Chlorocebus sabaeus PSPH – Phosphoserine phosphatase

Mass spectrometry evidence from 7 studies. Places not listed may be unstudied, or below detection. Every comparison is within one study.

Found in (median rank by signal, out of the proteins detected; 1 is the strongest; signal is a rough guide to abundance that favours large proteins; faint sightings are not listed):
Vero E6 cells (Chlorocebus sabaeus with Severe acute respiratory syndrome coronavirus 2) [#440 of 2000 (6 studies, 240 to 1600)]
COS-7 cells [#1600 of 7900 (1 study)]
Vero E6 cells [#2200 of 6100 (1 study)]